== ZMO1278 – 3-oxoacyl-[acyl-carrier-protein] synthase 2 in Zymomonas mobilis ==

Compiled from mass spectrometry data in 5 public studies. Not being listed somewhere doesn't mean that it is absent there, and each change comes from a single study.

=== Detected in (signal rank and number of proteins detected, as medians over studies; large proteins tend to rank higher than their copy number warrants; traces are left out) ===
  cultured cells | #170 of 1500 (5 studies, 130 to 210)

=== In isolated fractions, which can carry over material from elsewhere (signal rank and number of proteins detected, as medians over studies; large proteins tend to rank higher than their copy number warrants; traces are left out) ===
  cultured cells, culture medium | #250 of 1200 (1 study)

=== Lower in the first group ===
  extracellular fraction (culture supernatant) of Zymomonas mobilis ZM4 expressing Caulobacter crescentus glycosyl hydrolase GH3 | cellobiose-adapted growth vs glucose growth | 1.8× (n=3)